== CCaP3 Cytosolic calcium-binding protein 3 in Arabidopsis thaliana ==

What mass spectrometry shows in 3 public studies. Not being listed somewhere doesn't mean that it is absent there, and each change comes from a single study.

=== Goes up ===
Arabidopsis thaliana Col-0 plants | nitrogen starvation vs control with nitrogen | 9.7-fold (n=4)
Arabidopsis thaliana plants | nitrogen starvation vs control with nitrogen, in atg5 knockout | 6.8-fold (n=4)
Arabidopsis thaliana plants | nitrogen starvation vs control with nitrogen, in atg7 knockout | 6.6-fold (n=4)
Arabidopsis thaliana plants | nitrogen starvation vs control with nitrogen, in atg8 nine-gene mutant | 7.3-fold (n=4)

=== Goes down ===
whole seedlings of Arabidopsis thaliana Col-0 grown 3 days in the dark | 24 h white light vs 0 h (etiolated) | 1.7-fold (n=3)
whole seedlings of Arabidopsis thaliana Col-0 grown 3 days in the dark | 48 h white light vs 0 h (etiolated) | 2.6-fold (n=3)
whole seedlings of Arabidopsis thaliana Col-0 grown 3 days in the dark | 72 h white light vs 0 h (etiolated) | 3.3-fold (n=3)
whole seedlings of Arabidopsis thaliana Col-0 grown 3 days in the dark | 96 h white light vs 0 h (etiolated) | 3.2-fold (n=3)
12-day-old Arabidopsis thaliana seedlings | snap33-1 mutant vs wild type | 2.3-fold (n=3)